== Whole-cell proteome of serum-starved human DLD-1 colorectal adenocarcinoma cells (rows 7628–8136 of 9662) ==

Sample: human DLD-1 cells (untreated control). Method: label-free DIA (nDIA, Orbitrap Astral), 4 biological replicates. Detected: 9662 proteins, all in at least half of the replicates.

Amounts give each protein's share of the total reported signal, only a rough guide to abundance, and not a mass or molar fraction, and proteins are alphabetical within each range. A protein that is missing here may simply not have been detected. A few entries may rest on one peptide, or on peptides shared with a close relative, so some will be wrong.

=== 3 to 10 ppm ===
{"Gene": "ABCG2", "Accession": "Q9UNQ0"}
{"Gene": "ABHD13", "Accession": "Q7L211"}
{"Gene": "ABHD17B", "Accession": "Q5VST6"}
{"Gene": "ACTMAP", "Accession": "Q5BKX5"}
{"Gene": "ACVR1", "Accession": "Q04771"}
{"Gene": "ACVR1B", "Accession": "P36896"}
{"Gene": "ADCK1", "Accession": "Q86TW2"}
{"Gene": "ADCK2", "Accession": "Q7Z695"}
{"Gene": "ADGRG6", "Accession": "Q86SQ4"}
{"Gene": "AFG1L", "Accession": "Q8WV93"}
{"Gene": "AKIRIN2", "Accession": "Q53H80"}
{"Gene": "ALPK3", "Accession": "Q96L96"}
{"Gene": "ANGPTL6", "Accession": "Q8NI99"}
{"Gene": "ANKDD1A", "Accession": "Q495B1"}
{"Gene": "ANKRD10", "Accession": "Q9NXR5"}
{"Gene": "ANKRD12", "Accession": "Q6UB98"}
{"Gene": "ANKRD16", "Accession": "Q6P6B7"}
{"Gene": "ANKRD39", "Accession": "Q53RE8"}
{"Gene": "ANTXR2", "Accession": "P58335"}
{"Gene": "AOAH", "Accession": "P28039"}
{"Gene": "AP1AR", "Accession": "Q63HQ0"}
{"Gene": "AREL1", "Accession": "O15033"}
{"Gene": "ARF1", "Accession": "P84077"}
{"Gene": "ARHGAP19", "Accession": "Q14CB8"}
{"Gene": "ARHGEF26", "Accession": "Q96DR7"}
{"Gene": "ARID4A", "Accession": "P29374"}
{"Gene": "ARSL", "Accession": "P51690"}
{"Gene": "ARV1", "Accession": "Q9H2C2"}
{"Gene": "ASB15", "Accession": "Q8WXK1"}
{"Gene": "ASB3", "Accession": "Q9Y575"}
{"Gene": "ASCL2", "Accession": "Q99929"}
{"Gene": "ATAT1", "Accession": "Q5SQI0"}
{"Gene": "ATG10", "Accession": "Q9H0Y0"}
{"Gene": "B3GALNT2", "Accession": "Q8NCR0"}
{"Gene": "B4GALT4", "Accession": "O60513"}
{"Gene": "BACE2", "Accession": "Q9Y5Z0"}
{"Gene": "BCL2L14", "Accession": "Q9BZR8"}
{"Gene": "BCL7A", "Accession": "Q4VC05"}
{"Gene": "BHLHA15", "Accession": "Q7RTS1"}
{"Gene": "BLZF1", "Accession": "Q9H2G9"}
{"Gene": "BMAL1", "Accession": "O00327"}
{"Gene": "BTBD1", "Accession": "Q9H0C5"}
{"Gene": "BTN2A1", "Accession": "Q7KYR7"}
{"Gene": "BTN2A2", "Accession": "Q8WVV5"}
{"Gene": "BTN3A3", "Accession": "O00478"}
{"Gene": "C1RL", "Accession": "Q9NZP8"}
{"Gene": "C2CD2", "Accession": "Q9Y426"}
{"Gene": "C3", "Accession": "P01024"}
{"Gene": "C4BPB", "Accession": "P20851"}
{"Gene": "C6orf89", "Accession": "Q6UWU4"}
{"Gene": "C9orf85", "Accession": "Q96MD7"}
{"Gene": "CASZ1", "Accession": "Q86V15"}
{"Gene": "CBLC", "Accession": "Q9ULV8"}
{"Gene": "CCDC77", "Accession": "Q9BR77"}
{"Gene": "CCDC92", "Accession": "Q53HC0"}
{"Gene": "CCN2", "Accession": "P29279"}
{"Gene": "CCNT2", "Accession": "O60583"}
{"Gene": "CCPG1", "Accession": "Q9ULG6"}
{"Gene": "CCRL2", "Accession": "O00421"}
{"Gene": "CDC25B", "Accession": "P30305"}
{"Gene": "CDC42EP2", "Accession": "O14613"}
{"Gene": "CDC6", "Accession": "Q99741"}
{"Gene": "CDCA7", "Accession": "Q9BWT1"}
{"Gene": "CDIN1", "Accession": "Q9Y2V0"}
{"Gene": "CDKN1C", "Accession": "P49918"}
{"Gene": "CDR2", "Accession": "Q01850"}
{"Gene": "CENPA", "Accession": "P49450"}
{"Gene": "CENPK", "Accession": "Q9BS16"}
{"Gene": "CENPO", "Accession": "Q9BU64"}
{"Gene": "CEP120", "Accession": "Q8N960"}
{"Gene": "CEP128", "Accession": "Q6ZU80"}
{"Gene": "CEP20", "Accession": "Q96NB1"}
{"Gene": "CEP57", "Accession": "Q86XR8"}
{"Gene": "CEP72", "Accession": "Q9P209"}
{"Gene": "CEP83", "Accession": "Q9Y592"}
{"Gene": "CETN3", "Accession": "O15182"}
{"Gene": "CFAP97", "Accession": "Q9P2B7"}
{"Gene": "CFHR5", "Accession": "Q9BXR6"}
{"Gene": "CGREF1", "Accession": "Q99674"}
{"Gene": "CHD9", "Accession": "Q3L8U1"}
{"Gene": "CHPT1", "Accession": "Q8WUD6"}
{"Gene": "CIBAR1", "Accession": "A1XBS5"}
{"Gene": "CISD3", "Accession": "P0C7P0"}
{"Gene": "CLCN6", "Accession": "P51797"}
{"Gene": "CLK4", "Accession": "Q9HAZ1"}
{"Gene": "CLN3", "Accession": "Q13286"}
{"Gene": "CLUAP1", "Accession": "Q96AJ1"}
{"Gene": "CLYBL", "Accession": "Q8N0X4"}
{"Gene": "CNNM2", "Accession": "Q9H8M5"}
{"Gene": "COL5A1", "Accession": "P20908"}
{"Gene": "COX8A", "Accession": "P10176"}
{"Gene": "CPLANE1", "Accession": "Q9H799"}
{"Gene": "CPQ", "Accession": "Q9Y646"}
{"Gene": "CRACDL", "Accession": "Q6NV74"}
{"Gene": "CRPPA", "Accession": "A4D126"}
{"Gene": "CSNK1G2", "Accession": "P78368"}
{"Gene": "CSPP1", "Accession": "Q1MSJ5"}
{"Gene": "CUEDC1", "Accession": "Q9NWM3"}
{"Gene": "CUL9", "Accession": "Q8IWT3"}
{"Gene": "CYTH3", "Accession": "O43739"}
{"Gene": "DCAF10", "Accession": "Q5QP82"}
{"Gene": "DCAF8L2", "Accession": "P0C7V8"}
{"Gene": "DCDC2", "Accession": "Q9UHG0"}
{"Gene": "DCLRE1A", "Accession": "Q6PJP8"}
{"Gene": "DCUN1D3", "Accession": "Q8IWE4"}
{"Gene": "DDX60L", "Accession": "Q5H9U9"}
{"Gene": "DENND3", "Accession": "A2RUS2"}
{"Gene": "DEPDC1", "Accession": "Q5TB30"}
{"Gene": "DEPDC1B", "Accession": "Q8WUY9"}
{"Gene": "DGKH", "Accession": "Q86XP1"}
{"Gene": "DGKZ", "Accession": "Q13574"}
{"Gene": "DGLUCY", "Accession": "Q7Z3D6"}
{"Gene": "DIP2C", "Accession": "Q9Y2E4"}
{"Gene": "DMRTA2", "Accession": "Q96SC8"}
{"Gene": "DNAJC25", "Accession": "Q9H1X3"}
{"Gene": "DONSON", "Accession": "Q9NYP3"}
{"Gene": "DPH7", "Accession": "Q9BTV6"}
{"Gene": "DSTYK", "Accession": "Q6XUX3"}
{"Gene": "DTD2", "Accession": "Q96FN9"}
{"Gene": "E2F3", "Accession": "O00716"}
{"Gene": "EDEM2", "Accession": "Q9BV94"}
{"Gene": "EFNB1", "Accession": "P98172"}
{"Gene": "EIF2AK3", "Accession": "Q9NZJ5"}
{"Gene": "ELAC1", "Accession": "Q9H777"}
{"Gene": "EMC9", "Accession": "Q9Y3B6"}
{"Gene": "ENTPD3", "Accession": "O75355"}
{"Gene": "ENTR1", "Accession": "Q96C92"}
{"Gene": "EPHX4", "Accession": "Q8IUS5"}
{"Gene": "EPN3", "Accession": "Q9H201"}
{"Gene": "ERICH1", "Accession": "Q86X53"}
{"Gene": "ERVMER34-1", "Accession": "Q9H9K5"}
{"Gene": "ESCO2", "Accession": "Q56NI9"}
{"Gene": "EXT1", "Accession": "Q16394"}
{"Gene": "F13A1", "Accession": "P00488"}
{"Gene": "FAAH", "Accession": "O00519"}
{"Gene": "FAAH2", "Accession": "Q6GMR7"}
{"Gene": "FAAP100", "Accession": "Q0VG06"}
{"Gene": "FAAP20", "Accession": "Q6NZ36"}
{"Gene": "FAM118A", "Accession": "Q9NWS6"}
{"Gene": "FAM193A", "Accession": "P78312"}
{"Gene": "FAM199X", "Accession": "Q6PEV8"}
{"Gene": "FAM200C", "Accession": "Q8IZ13"}
{"Gene": "FAM222B", "Accession": "Q8WU58"}
{"Gene": "FAM3A", "Accession": "P98173"}
{"Gene": "FAM89B", "Accession": "Q8N5H3"}
{"Gene": "FAN1", "Accession": "Q9Y2M0"}
{"Gene": "FANCE", "Accession": "Q9HB96"}
{"Gene": "FAT3", "Accession": "Q8TDW7"}
{"Gene": "FBXO33", "Accession": "Q7Z6M2"}
{"Gene": "FBXO42", "Accession": "Q6P3S6"}
{"Gene": "FBXW8", "Accession": "Q8N3Y1"}
{"Gene": "FEM1C", "Accession": "Q96JP0"}
{"Gene": "FGF2", "Accession": "P09038"}
{"Gene": "FLRT3", "Accession": "Q9NZU0"}
{"Gene": "FOXP4", "Accession": "Q8IVH2"}
{"Gene": "FOXRED2", "Accession": "Q8IWF2"}
{"Gene": "FZD2", "Accession": "Q14332"}
{"Gene": "GABPB2", "Accession": "Q8TAK5"}
{"Gene": "GALNT10", "Accession": "Q86SR1"}
{"Gene": "GARRE1", "Accession": "O15063"}
{"Gene": "GATA6", "Accession": "Q92908"}
{"Gene": "GBA3", "Accession": "Q9H227"}
{"Gene": "GDPD1", "Accession": "Q8N9F7"}
{"Gene": "GGNBP2", "Accession": "Q9H3C7"}
{"Gene": "GLCE", "Accession": "O94923"}
{"Gene": "GPATCH2", "Accession": "Q9NW75"}
{"Gene": "GPR39", "Accession": "O43194"}
{"Gene": "H2BC18/H2BC9", "Accession": "Q5QNW6"}
{"Gene": "HABP4", "Accession": "Q5JVS0"}
{"Gene": "HEG1", "Accession": "Q9ULI3"}
{"Gene": "HELB", "Accession": "Q8NG08"}
{"Gene": "HERC3", "Accession": "Q15034"}
{"Gene": "HES1", "Accession": "Q14469"}
{"Gene": "HIVEP2", "Accession": "P31629"}
{"Gene": "HOXA11", "Accession": "P31270"}
{"Gene": "HOXA9", "Accession": "P31269"}
{"Gene": "HPS1", "Accession": "Q92902"}
{"Gene": "HSD3B7", "Accession": "Q9H2F3"}
{"Gene": "HSPA12B", "Accession": "Q96MM6"}
{"Gene": "HSPG2", "Accession": "P98160"}
{"Gene": "HYAL2", "Accession": "Q12891"}
{"Gene": "HYCC2", "Accession": "Q8IXS8"}
{"Gene": "ICE1", "Accession": "Q9Y2F5"}
{"Gene": "IFI35", "Accession": "P80217"}
{"Gene": "IFIT1", "Accession": "P09914"}
{"Gene": "IFT88", "Accession": "Q13099"}
{"Gene": "IGF1R", "Accession": "P08069"}
{"Gene": "IGFBP2", "Accession": "P18065"}
{"Gene": "INPP5A", "Accession": "Q14642"}
{"Gene": "ITFG2", "Accession": "Q969R8"}
{"Gene": "ITGA1", "Accession": "P56199"}
{"Gene": "ITGB1BP1", "Accession": "O14713"}
{"Gene": "ITGB8", "Accession": "P26012"}
{"Gene": "ITPKB", "Accession": "P27987"}
{"Gene": "ITPR1", "Accession": "Q14643"}
{"Gene": "JADE1", "Accession": "Q6IE81"}
{"Gene": "JADE3", "Accession": "Q92613"}
{"Gene": "JRKL", "Accession": "Q9Y4A0"}
{"Gene": "KALRN", "Accession": "O60229"}
{"Gene": "KAT2A", "Accession": "Q92830"}
{"Gene": "KAT2B", "Accession": "Q92831"}
{"Gene": "KBTBD11", "Accession": "O94819"}
{"Gene": "KCTD14", "Accession": "Q9BQ13"}
{"Gene": "KCTD15", "Accession": "Q96SI1"}
{"Gene": "KCTD21", "Accession": "Q4G0X4"}
{"Gene": "KDM4C", "Accession": "Q9H3R0"}
{"Gene": "KLHL12", "Accession": "Q53G59"}
{"Gene": "KLHL5", "Accession": "Q96PQ7"}
{"Gene": "KPTN", "Accession": "Q9Y664"}
{"Gene": "L3MBTL2", "Accession": "Q969R5"}
{"Gene": "LARGE2", "Accession": "Q8N3Y3"}
{"Gene": "LGALS4", "Accession": "P56470"}
{"Gene": "LGR5", "Accession": "O75473"}
{"Gene": "LIAS", "Accession": "O43766"}
{"Gene": "LIN52", "Accession": "Q52LA3"}
{"Gene": "LIPG", "Accession": "Q9Y5X9"}
{"Gene": "LIPK", "Accession": "Q5VXJ0"}
{"Gene": "LIPT2", "Accession": "A6NK58"}
{"Gene": "LMBRD1", "Accession": "Q9NUN5"}
{"Gene": "LMTK2", "Accession": "Q8IWU2"}
{"Gene": "LPAR2", "Accession": "Q9HBW0"}
{"Gene": "LRP5", "Accession": "O75197"}
{"Gene": "MACIR", "Accession": "Q96GV9"}
{"Gene": "MACROD1", "Accession": "Q9BQ69"}
{"Gene": "MAGEF1", "Accession": "Q9HAY2"}
{"Gene": "MAML2", "Accession": "Q8IZL2"}
{"Gene": "MAP3K11", "Accession": "Q16584"}
{"Gene": "MAP3K3", "Accession": "Q99759"}
{"Gene": "MAP3K5", "Accession": "Q99683"}
{"Gene": "MAP3K6", "Accession": "O95382"}
{"Gene": "MAPDA", "Accession": "Q6DHV7"}
{"Gene": "MAPK12", "Accession": "P53778"}
{"Gene": "MAPKAPK5", "Accession": "Q8IW41"}
{"Gene": "MARVELD1", "Accession": "Q9BSK0"}
{"Gene": "MAST3", "Accession": "O60307"}
{"Gene": "MAST4", "Accession": "O15021"}
{"Gene": "MCEE", "Accession": "Q96PE7"}
{"Gene": "MCM8", "Accession": "Q9UJA3"}
{"Gene": "MCOLN1", "Accession": "Q9GZU1"}
{"Gene": "MCTP2", "Accession": "Q6DN12"}
{"Gene": "MED26", "Accession": "O95402"}
{"Gene": "METAP1D", "Accession": "Q6UB28"}
{"Gene": "MEX3C", "Accession": "Q5U5Q3"}
{"Gene": "MFSD1", "Accession": "Q9H3U5"}
{"Gene": "MFSD8", "Accession": "Q8NHS3"}
{"Gene": "MINDY1", "Accession": "Q8N5J2"}
{"Gene": "MINDY4", "Accession": "Q4G0A6"}
{"Gene": "MISP3", "Accession": "Q96FF7"}
{"Gene": "MMAA", "Accession": "Q8IVH4"}
{"Gene": "MON1A", "Accession": "Q86VX9"}
{"Gene": "MORC4", "Accession": "Q8TE76"}
{"Gene": "MRM2", "Accession": "Q9UI43"}
{"Gene": "MSL3", "Accession": "Q8N5Y2"}
{"Gene": "MTFR1L", "Accession": "Q9H019"}
{"Gene": "MTMR4", "Accession": "Q9NYA4"}
{"Gene": "MTNAP1", "Accession": "Q9BSJ5"}
{"Gene": "MTRF1", "Accession": "O75570"}
{"Gene": "MTRFR", "Accession": "Q9H3J6"}
{"Gene": "MTRR", "Accession": "Q9UBK8"}
{"Gene": "MUS81", "Accession": "Q96NY9"}
{"Gene": "MUTYH", "Accession": "Q9UIF7"}
{"Gene": "MVB12B", "Accession": "Q9H7P6"}
{"Gene": "MYH1", "Accession": "P12882"}
{"Gene": "MYO15B", "Accession": "Q96JP2"}
{"Gene": "NACC2", "Accession": "Q96BF6"}
{"Gene": "NADK", "Accession": "O95544"}
{"Gene": "NAGPA", "Accession": "Q9UK23"}
{"Gene": "NAV3", "Accession": "Q8IVL0"}
{"Gene": "NBL1", "Accession": "P41271"}
{"Gene": "NCBP2AS2", "Accession": "Q69YL0"}
{"Gene": "NCKAP1L", "Accession": "P55160"}
{"Gene": "NCOA1", "Accession": "Q15788"}
{"Gene": "NDST1", "Accession": "P52848"}
{"Gene": "NEB", "Accession": "P20929"}
{"Gene": "NECTIN4", "Accession": "Q96NY8"}
{"Gene": "NEIL2", "Accession": "Q969S2"}
{"Gene": "NEK4", "Accession": "P51957"}
{"Gene": "NEK8", "Accession": "Q86SG6"}
{"Gene": "NEU3", "Accession": "Q9UQ49"}
{"Gene": "NIN", "Accession": "Q8N4C6"}
{"Gene": "NIPA1", "Accession": "Q7RTP0"}
{"Gene": "NME4", "Accession": "O00746"}
{"Gene": "NMNAT3", "Accession": "Q96T66"}
{"Gene": "NNMT", "Accession": "P40261"}
{"Gene": "NR1D2", "Accession": "Q14995"}
{"Gene": "NR1H2", "Accession": "P55055"}
{"Gene": "NRIP1", "Accession": "P48552"}
{"Gene": "NSD1", "Accession": "Q96L73"}
{"Gene": "NTAQ1", "Accession": "Q96HA8"}
{"Gene": "OLFML3", "Accession": "Q9NRN5"}
{"Gene": "OSBPL7", "Accession": "Q9BZF2"}
{"Gene": "OTUB2", "Accession": "Q96DC9"}
{"Gene": "OXLD1", "Accession": "Q5BKU9"}
{"Gene": "PAG1", "Accession": "Q9NWQ8"}
{"Gene": "PAM", "Accession": "P19021"}
{"Gene": "PCGF5", "Accession": "Q86SE9"}
{"Gene": "PCSK9", "Accession": "Q8NBP7"}
{"Gene": "PEDS1", "Accession": "A5PLL7"}
{"Gene": "PET117", "Accession": "Q6UWS5"}
{"Gene": "PEX10", "Accession": "O60683"}
{"Gene": "PEX2", "Accession": "P28328"}
{"Gene": "PGAP2", "Accession": "Q9UHJ9"}
{"Gene": "PGS1", "Accession": "Q32NB8"}
{"Gene": "PHF12", "Accession": "Q96QT6"}
{"Gene": "PHF20", "Accession": "Q9BVI0"}
{"Gene": "PIGA", "Accession": "P37287"}
{"Gene": "PIGB", "Accession": "Q92521"}
{"Gene": "PIGBOS1", "Accession": "A0A0B4J2F0"}
{"Gene": "PIGM", "Accession": "Q9H3S5"}
{"Gene": "PIGV", "Accession": "Q9NUD9"}
{"Gene": "PIGX", "Accession": "Q8TBF5"}
{"Gene": "PIP5K1C", "Accession": "O60331"}
{"Gene": "PJA1", "Accession": "Q8NG27"}
{"Gene": "PJA2", "Accession": "O43164"}
{"Gene": "PKN3", "Accession": "Q6P5Z2"}
{"Gene": "PKNOX2", "Accession": "Q96KN3"}
{"Gene": "PLA2G6", "Accession": "O60733"}
{"Gene": "PLCD1", "Accession": "P51178"}
{"Gene": "PLCE1", "Accession": "Q9P212"}
{"Gene": "PLEKHG4", "Accession": "Q58EX7"}
{"Gene": "PLEKHG6", "Accession": "Q3KR16"}
{"Gene": "PLEKHH3", "Accession": "Q7Z736"}
{"Gene": "PLPP3", "Accession": "O14495"}
{"Gene": "POLI", "Accession": "Q9UNA4"}
{"Gene": "POLR1H", "Accession": "Q9P1U0"}
{"Gene": "POLR3K", "Accession": "Q9Y2Y1"}
{"Gene": "POSTN", "Accession": "Q15063"}
{"Gene": "POTEF", "Accession": "A5A3E0"}
{"Gene": "PRADC1", "Accession": "Q9BSG0"}
{"Gene": "PRDM15", "Accession": "P57071"}
{"Gene": "PRELID1", "Accession": "Q9Y255"}
{"Gene": "PRKCH", "Accession": "P24723"}
{"Gene": "PROSER3", "Accession": "Q2NL68"}
{"Gene": "PRR15", "Accession": "Q8IV56"}
{"Gene": "PRSS22", "Accession": "Q9GZN4"}
{"Gene": "PTP4A1", "Accession": "Q93096"}
{"Gene": "PTPRU", "Accession": "Q92729"}
{"Gene": "PYURF", "Accession": "Q96I23"}
{"Gene": "R3HCC1L", "Accession": "Q7Z5L2"}
{"Gene": "RAB11A", "Accession": "P62491"}
{"Gene": "RAB28", "Accession": "P51157"}
{"Gene": "RAB3IL1", "Accession": "Q8TBN0"}
{"Gene": "RAB40C", "Accession": "Q96S21"}
{"Gene": "RAD9A", "Accession": "Q99638"}
{"Gene": "RALGAPA2", "Accession": "Q2PPJ7"}
{"Gene": "RAP1GAP", "Accession": "P47736"}
{"Gene": "RAP1GAP2", "Accession": "Q684P5"}
{"Gene": "RASSF1", "Accession": "Q9NS23"}
{"Gene": "RCAN1", "Accession": "P53805"}
{"Gene": "RFWD3", "Accession": "Q6PCD5"}
{"Gene": "RGL2", "Accession": "O15211"}
{"Gene": "RGL3", "Accession": "Q3MIN7"}
{"Gene": "RGS20", "Accession": "O76081"}
{"Gene": "RHBDF1", "Accession": "Q96CC6"}
{"Gene": "RIN3", "Accession": "Q8TB24"}
{"Gene": "RIPK4", "Accession": "P57078"}
{"Gene": "RIPOR1", "Accession": "Q6ZS17"}
{"Gene": "RND3", "Accession": "P61587"}
{"Gene": "RNF34", "Accession": "Q969K3"}
{"Gene": "RORB", "Accession": "Q92753"}
{"Gene": "RP9", "Accession": "Q8TA86"}
{"Gene": "RPGRIP1L", "Accession": "Q68CZ1"}
{"Gene": "RPS4Y2", "Accession": "Q8TD47"}
{"Gene": "RTEL1", "Accession": "Q9NZ71"}
{"Gene": "RYBP", "Accession": "Q8N488"}
{"Gene": "SAMD4A", "Accession": "Q9UPU9"}
{"Gene": "SASH1", "Accession": "O94885"}
{"Gene": "SCAPER", "Accession": "Q9BY12"}
{"Gene": "SCNM1", "Accession": "Q9BWG6"}
{"Gene": "SEL1L3", "Accession": "Q68CR1"}
{"Gene": "SERGEF", "Accession": "Q9UGK8"}
{"Gene": "SERINC3", "Accession": "Q13530"}
{"Gene": "SETD9", "Accession": "Q8NE22"}
{"Gene": "SH2B1", "Accession": "Q9NRF2"}
{"Gene": "SH3RF2", "Accession": "Q8TEC5"}
{"Gene": "SINHCAF", "Accession": "Q9NP50"}
{"Gene": "SIRT7", "Accession": "Q9NRC8"}
{"Gene": "SIVA1", "Accession": "O15304"}
{"Gene": "SLC12A6", "Accession": "Q9UHW9"}
{"Gene": "SLC12A8", "Accession": "A0AV02"}
{"Gene": "SLC19A2", "Accession": "O60779"}
{"Gene": "SLC1A1", "Accession": "P43005"}
{"Gene": "SLC22A5", "Accession": "O76082"}
{"Gene": "SLC25A30", "Accession": "Q5SVS4"}
{"Gene": "SLC25A46", "Accession": "Q96AG3"}
{"Gene": "SLC35A3", "Accession": "Q9Y2D2"}
{"Gene": "SLC35D2", "Accession": "Q76EJ3"}
{"Gene": "SLC38A7", "Accession": "Q9NVC3"}
{"Gene": "SLC39A1", "Accession": "Q9NY26"}
{"Gene": "SLC41A3", "Accession": "Q96GZ6"}
{"Gene": "SLC7A6OS", "Accession": "Q96CW6"}
{"Gene": "SLC9A6", "Accession": "Q92581"}
{"Gene": "SLCO4A1", "Accession": "Q96BD0"}
{"Gene": "SMDT1", "Accession": "Q9H4I9"}
{"Gene": "SMPD2", "Accession": "O60906"}
{"Gene": "SMTN", "Accession": "P53814"}
{"Gene": "SNAPC2", "Accession": "Q13487"}
{"Gene": "SNAPC4", "Accession": "Q5SXM2"}
{"Gene": "SNX13", "Accession": "Q9Y5W8"}
{"Gene": "SNX16", "Accession": "P57768"}
{"Gene": "SPATA33", "Accession": "Q96N06"}
{"Gene": "SPIN3", "Accession": "Q5JUX0"}
{"Gene": "SS18L2", "Accession": "Q9UHA2"}
{"Gene": "SSBP3", "Accession": "Q9BWW4"}
{"Gene": "SSH2", "Accession": "Q76I76"}
{"Gene": "SSX2IP", "Accession": "Q9Y2D8"}
{"Gene": "ST7L", "Accession": "Q8TDW4"}
{"Gene": "STARD5", "Accession": "Q9NSY2"}
{"Gene": "STIL", "Accession": "Q15468"}
{"Gene": "STIMATE", "Accession": "Q86TL2"}
{"Gene": "STXBP4", "Accession": "Q6ZWJ1"}
{"Gene": "STYK1", "Accession": "Q6J9G0"}
{"Gene": "SWSAP1", "Accession": "Q6NVH7"}
{"Gene": "SYBU", "Accession": "Q9NX95"}
{"Gene": "TADA2B", "Accession": "Q86TJ2"}
{"Gene": "TAF1A", "Accession": "Q15573"}
{"Gene": "TAF1B", "Accession": "Q53T94"}
{"Gene": "TAPBPL", "Accession": "Q9BX59"}
{"Gene": "TATDN3", "Accession": "Q17R31"}
{"Gene": "TBC1D12", "Accession": "O60347"}
{"Gene": "TCEANC2", "Accession": "Q96MN5"}
{"Gene": "TCF3", "Accession": "P15923"}
{"Gene": "TDG", "Accession": "Q13569"}
{"Gene": "TEC", "Accession": "P42680"}
{"Gene": "TEDC2", "Accession": "Q7L2K0"}
{"Gene": "TERF1", "Accession": "P54274"}
{"Gene": "THAP7", "Accession": "Q9BT49"}
{"Gene": "THNSL2", "Accession": "Q86YJ6"}
{"Gene": "TICRR", "Accession": "Q7Z2Z1"}
{"Gene": "TINAGL1", "Accession": "Q9GZM7"}
{"Gene": "TINF2", "Accession": "Q9BSI4"}
{"Gene": "TM2D3", "Accession": "Q9BRN9"}
{"Gene": "TMEM120A", "Accession": "Q9BXJ8"}
{"Gene": "TMEM147", "Accession": "Q9BVK8"}
{"Gene": "TMEM161B", "Accession": "Q8NDZ6"}
{"Gene": "TMEM168", "Accession": "Q9H0V1"}
{"Gene": "TMEM175", "Accession": "Q9BSA9"}
{"Gene": "TMEM185B", "Accession": "Q9H7F4"}
{"Gene": "TMEM200A", "Accession": "Q86VY9"}
{"Gene": "TMEM243", "Accession": "Q9BU79"}
{"Gene": "TMEM54", "Accession": "Q969K7"}
{"Gene": "TMEM67", "Accession": "Q5HYA8"}
{"Gene": "TNFRSF10D", "Accession": "Q9UBN6"}
{"Gene": "TNK2", "Accession": "Q07912"}
{"Gene": "TOMM40L", "Accession": "Q969M1"}
{"Gene": "TPST1", "Accession": "O60507"}
{"Gene": "TPST2", "Accession": "O60704"}
{"Gene": "TRAF3", "Accession": "Q13114"}
{"Gene": "TRAF3IP1", "Accession": "Q8TDR0"}
{"Gene": "TRAF3IP2", "Accession": "O43734"}
{"Gene": "TRAF7", "Accession": "Q6Q0C0"}
{"Gene": "TRIM36", "Accession": "Q9NQ86"}
{"Gene": "TRIM37", "Accession": "O94972"}
{"Gene": "TRIM41", "Accession": "Q8WV44"}
{"Gene": "TSC22D3", "Accession": "Q99576"}
{"Gene": "TSPAN6", "Accession": "O43657"}
{"Gene": "TSR2", "Accession": "Q969E8"}
{"Gene": "TSTD2", "Accession": "Q5T7W7"}
{"Gene": "TTL", "Accession": "Q8NG68"}
{"Gene": "TTMP", "Accession": "Q5BVD1"}
{"Gene": "TVP23B", "Accession": "Q9NYZ1"}
{"Gene": "TXNDC11", "Accession": "Q6PKC3"}
{"Gene": "TXNDC16", "Accession": "Q9P2K2"}
{"Gene": "TXNL4B", "Accession": "Q9NX01"}
{"Gene": "UBASH3A", "Accession": "P57075"}
{"Gene": "UBE2F", "Accession": "Q969M7"}
{"Gene": "UBN1", "Accession": "Q9NPG3"}
{"Gene": "UBXN2A", "Accession": "P68543"}
{"Gene": "UBXN2B", "Accession": "Q14CS0"}
{"Gene": "UNC50", "Accession": "Q53HI1"}
{"Gene": "USP54", "Accession": "Q70EL1"}
{"Gene": "VAMP5", "Accession": "O95183"}
{"Gene": "VLDLR", "Accession": "P98155"}
{"Gene": "VPS13B", "Accession": "Q7Z7G8"}
{"Gene": "WASF1", "Accession": "Q92558"}
{"Gene": "WHR1", "Accession": "P49842"}
{"Gene": "WIPI1", "Accession": "Q5MNZ9"}
{"Gene": "YJU2B", "Accession": "P13994"}
{"Gene": "YY1AP1", "Accession": "Q9H869"}
{"Gene": "ZBED5", "Accession": "Q49AG3"}
{"Gene": "ZBED6", "Accession": "P86452"}
{"Gene": "ZBTB14", "Accession": "O43829"}
{"Gene": "ZBTB17", "Accession": "Q13105"}
{"Gene": "ZBTB38", "Accession": "Q8NAP3"}
{"Gene": "ZCCHC7", "Accession": "Q8N3Z6"}
{"Gene": "ZFY", "Accession": "P08048"}
{"Gene": "ZHX2", "Accession": "Q9Y6X8"}
{"Gene": "ZHX3", "Accession": "Q9H4I2"}
{"Gene": "ZIC5", "Accession": "Q96T25"}
{"Gene": "ZKSCAN1", "Accession": "P17029"}
{"Gene": "ZMIZ1", "Accession": "Q9ULJ6"}
{"Gene": "ZMYND11", "Accession": "Q15326"}
{"Gene": "ZNF131", "Accession": "P52739"}
{"Gene": "ZNF260", "Accession": "Q3ZCT1"}
{"Gene": "ZNF267", "Accession": "Q14586"}
{"Gene": "ZNF324", "Accession": "O75467"}
{"Gene": "ZNF367", "Accession": "Q7RTV3"}
{"Gene": "ZNF428", "Accession": "Q96B54"}
{"Gene": "ZNF526", "Accession": "Q8TF50"}
{"Gene": "ZNF564", "Accession": "Q8TBZ8"}
{"Gene": "ZNF587", "Accession": "Q96SQ5"}
{"Gene": "ZNF597", "Accession": "Q96LX8"}
{"Gene": "ZNF608", "Accession": "Q9ULD9"}
{"Gene": "ZNF654", "Accession": "Q8IZM8"}
{"Gene": "ZNF770", "Accession": "Q6IQ21"}
{"Gene": "ZNF8", "Accession": "P17098"}
{"Gene": "ZNHIT3", "Accession": "Q15649"}
{"Gene": "ZSCAN21", "Accession": "Q9Y5A6"}
{"Gene": "ZUP1", "Accession": "Q96AP4"}